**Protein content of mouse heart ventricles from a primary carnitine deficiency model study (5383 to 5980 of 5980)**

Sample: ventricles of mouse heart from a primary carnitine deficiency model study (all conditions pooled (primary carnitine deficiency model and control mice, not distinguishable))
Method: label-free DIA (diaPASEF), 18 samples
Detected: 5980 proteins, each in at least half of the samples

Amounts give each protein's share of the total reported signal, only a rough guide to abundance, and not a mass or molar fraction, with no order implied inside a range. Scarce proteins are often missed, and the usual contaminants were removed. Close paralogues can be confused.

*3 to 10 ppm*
2310002L09Rik; 2310022A10Rik; 2510002D24Rik; 2700097O09Rik; Abcd4; Abhd4; Abi2; Abra; Acbd6; Ackr3; Acsl3; Acsl5; Add2; Adra1b; Agap1; Aig1; Akap10; Akr1c13; Alg11; Alg9; Ankmy2; Ankrd28; Ap4b1; Arhgap44; Arhgef11; Arhgef40.
Asap2; Ascc1; Ascc3; Atp11b; Atp23; Atp9b; Axl; Bcar1; Bloc1s3; Bltp3b; Bmpr1a; Btaf1; Bysl; C2cd2l; Cadm3; Camsap1; Casp8; Cc2d1a; Ccdc186; Ccdc85c; Ccnyl1; Ccser2; Cdc42bpa; Cdk17; Cdk2; Cdkal1.
Cdkn1c; Cep85; Ces2g; Cfhr2; Champ1; Chrm2; Cmtm6; Cnnm3; Cnot11; Cnot7; Coa8; Cog2; Col8a1; Colec11; Cpeb2; Cpeb4; Cpne5; Crmp1; Crnkl1; Ctnnal1; Cul9; Cyb5r4; Cyhr1; Cyp1a1; Cyria; Dalrd3.
Dbr1; Ddx19b; Ddx56; Dera; Dhps; Dhx32; Dhx35; Dhx38; Dido1; Dipk2a; Dmxl2; Dock4; Dop1b; Dph1; Dusp22; Dynlt1; Ebf3; Ecd; Eif2ak2; Eif4enif1; Eml3; Eml4; Enpp1; Eogt; Ergic2; Esrra.
Evi5l; Exosc5; Extl1; Fam91a1; Far1; Fbxo28; Fbxo7; Fer; Fez2; Fhip2a; Fmnl2; Fut8; Gcc2; Gdpd5; Gfpt2; Gimap8; Glmn; Gne; Golim4; Gp1ba; Gpm6a; Gpn1; Grk5; Grk6; Grwd1; Gtf3c2.
Gtf3c3; Gusb; H2-Ab1; Hapln3; Heatr5a; Heatr5b; Hectd4; Hexim1; Hmox1; Ica1; Ighv1-20; Ighv1-77; Ighv10-3; Ighv7-1; Igkv12-41; Inpp5b; Inpp5j; Ints11; Intu; Iqgap2; Irag1; Isy1; Itgb2; Itgb4; Itgb6; Itpr2.
Iws1; Jpt2; Kat7; Kctd10; Kdm3b; Khnyn; Kiaa2013; Kidins220; Kif3b; Las1l; Lbh; Ldlrap1; Lemd3; Leo1; Llgl2; Lrch3; Maged2; Man1c1; Map1a; Map2; Map2k7; Map4k2; Map4k3; Marcksl1; Marveld1; Masp1.
Mau2; Mcm3ap; Mcmbp; Mea1; Mettl5; Mga; Mgam; Mgat1; Mgmt; Mocs2; Mpdz; Mpv17l2; Mrfap1; Mroh1; Mrtfb; Mterf3; Mtg2; Mtmr12; Mtmr9; Mtss1; Mttp; Nagpa; Napb; Nbea; Ndor1; Nefm.
Nelfa; Nelfcd; Neo1; Nf1; Nfat5; Nfic; Nmd3; Notch1; Nova2; Nucb2; Nudcd1; Nup50; Parp10; Patl1; Pdzd2; Pdzd8; Pes1; Phf11; Phkg2; Pik3c2a; Pja1; Plcl1; Plcl2; Pld4; Plin1; Plxnd1.
Podn; Poldip3; Polg; Polr2i; Pom121; Pomt1; Ppl; Ppp4r1; Ppp4r2; Prkch; Prkrip1; Prmt3; Pros1; Psmg3; Ptk2b; Ptrh1; Pwp2; Rab32; Rad50; Rai14; Ranbp9; Rapgef2; Rapgef3; Rarres2; Rasgrp2; Rasl12.
Rbbp5; Rbck1; Rbm28; Renbp; Rgn; Ripk1; Ripk3; Rnf166; Rnf20; Rpf2; Rrp7a; Rtn1; Rxra; Sash1; Scarb1; Sec14l2; Sema3b; Sema6c; Septin5; Septin6; Serpine2; Setd2; Sfrp1; Sh3bgrl2; Sh3pxd2a; Sh3tc1.
Shb; Siglec1; Sik2; Sike1; Slc16a10; Slc25a25; Slc25a44; Slc26a6; Slc2a3; Slc31a1; Slc33a1; Slc35a1; Slc4a1ap; Slc4a2; Slc4a7; Smad1/Smad5; Smg9; Smoc1; Smoc2; Smug1; Snap25; Sos2; Srek1; St3gal6; Stag2; Stat2.
Synrg; Taf6; Tanc2; Tbc1d10a; Tbc1d20; Tcf4; Tek; Terf2ip; Th; Thg1l; Thrsp; Tle3; Tmcc3; Tmem165; Tmem168; Tmem41a; Tmf1; Tnfaip2; Tnip1; Tnrc6b; Tnrc6c; Tns3; Tox4; Trak2; Trim12a; Trim56.
Trim65; Tsc1; Tsc22d2; Tsen34; Tsr1; Tubb1; Tut4; Ubap1; Ubp1; Ubr5; Ubtd1; Uvrag; Vma22; Wdcp; Wdfy2; Wdr33; Wdr36; Wdr59; Wdr73; Wdr74; Wdtc1; Wwp2; Xab2; Ybx2; Ylpm1; Ythdc2.
Zbtb16; Zc3h11a; Zdhhc5; Zfand2b; Zfand5; Zfp62; Zfyve16; Zfyve21; Zmynd8; Znf598; Znf787; Znf830; Zzef1.

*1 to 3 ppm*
Abca7; Abl1; Agpat4; Aif1l; Akap5; Aldh1a7; Aldh3b2; Alg1; Amotl2; Amy1; Ankib1; Ap1g2; Ap5z1; Arhgef25; Arhgef5.
Arhgef9; Arid1b; Arnt; Asap1; Atf6; Atf7; Atg2a; Bin2; Bltp1; Bod1l; Brix1; C2; Cacna2d2; Camsap2; Ccdc69.
Ccnd2; Ccnt1; Cd74; Cd99l2; Cdk7; Cep192; Cep41; Chuk; Cnksr3; Col2a1; Cpne2; Cps1; Csnk1g3; Ctu2; Cyfip2.
Cyp39a1; Dcp1a; Dgkd; Dip2a; Dmwd; Dnmbp; Dnph1; Dpf3; Dph3; Edem3; Efhd1; Eif4ebp2; Epb41l1; Epn3; Ercc2.
Evl; Exoc6b; Exosc3; F3; Fam171a1; Farp2; Flcn; Fra10ac1; Frmd4a; Frrs1l; Ftsj3; Galns; Gap43; Ghr; Gkap1.
Glt8d1; Gng7; Gnl2; Golt1b; Gtf2e1; Gtpbp2; Hdac4; Hdac5; Herc2; Hlcs; Hmg20a; Ifi203; Ighv1-26; Ighv5-17; Igkv4-72.
Igsf3; Inpp5d; Ints3; Ints4; Ints7; Kcnk3; Kiaa0319l; Kifap3; Klhl24; Klhl30; Lama3; Lox; Lrrc17; Lsg1; Ltn1.
Luc7l; Lyar; Man2a2; Map3k7; Mbd2; Med1; Mid1ip1; Mnat1; Mthfd2l; Mthfsd; Myh2; Myo5a; Narf; Nbeal2; Ncoa2.
Nek1; Nelfb; Ngdn; Nme4; Nme7; Nop9; Ntan1; Pabir1; Phf24; Pik3cb; Pkd2; Pld1; Plod2; Pnpla7; Polr3b.
Pop1; Pou2f1; Ppil4; Ppp1r37; Ppp4r3a; Prcc; Prelid3b; Prkci; Ptdss2; Ptpn21; Ptpn9; Ptprb; Pxk; R3hcc1; Raf1.
Ranbp10; Rb1cc1; Rbks; Rbm27; Rbm33; Rfc5; Rit1; Rnaseh2b; Rngtt; Rprd2; Rrn3; Rrp1b; Rrp9; Rsf1; Rusc1.
Scai; Sds; She; Shoc2; Sidt2; Slc1a5; Slc36a2; Slc38a2; Smg8; Snrk; Sp2; Spry4; Synj2; Tab2; Taf4.
Tep1; Terf2; Tex10; Tlk1; Tma16; Tmem59; Tor2a; Tpk1; Traf7; Tspan31; Tti1; Tyk2; Tysnd1; Tyw3; Uhrf1bp1.
Urm1; Usp40; Vav2; Vezt; Virma; Vps8; Wac; Wdr81; Wiz; Zeb1; Zfp384; Znf148; Znf629.

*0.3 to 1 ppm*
Camp; Cradd; Dennd3; Med12; Myl11; Ngp; Ppp1r1b; Rbm19; Sptlc2; Utp18; Zeb2; Zfp91.

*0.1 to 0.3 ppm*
Arap2.